**At5g23920, DUF7733 domain-containing protein, Arabidopsis thaliana**

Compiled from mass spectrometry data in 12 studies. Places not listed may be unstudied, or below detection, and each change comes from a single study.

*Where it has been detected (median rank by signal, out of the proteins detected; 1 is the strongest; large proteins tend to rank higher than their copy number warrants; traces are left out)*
rosette	#1800 of 4600 (2 studies, 1500 to 2200)
shoot	#2200 of 6100 (2 studies, 1900 to 2400)
whole plant	#2400 of 4600 (3 studies, 1400 to 4400)
root	#3000 of 7600 (3 studies, 2700 to 4000)
seedling	#2900 of 4700 (3 studies, 1900 to 4100)

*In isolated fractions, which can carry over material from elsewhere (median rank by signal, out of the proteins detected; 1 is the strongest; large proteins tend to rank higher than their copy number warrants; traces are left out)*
chloroplasts	#820 of 3700 (1 study)

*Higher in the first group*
10 mM KNO3 vs 1 mM KNO3, in anac mutant, in roots of 11-day-old Arabidopsis thaliana seedlings: 1.6x (n=3)

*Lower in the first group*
nitrogen starvation vs control with nitrogen, in atg5 knockout, in Arabidopsis thaliana plants: 1.8x (n=4)
nitrogen starvation vs control with nitrogen, in atg7 knockout, in Arabidopsis thaliana plants: 4.1x (n=4)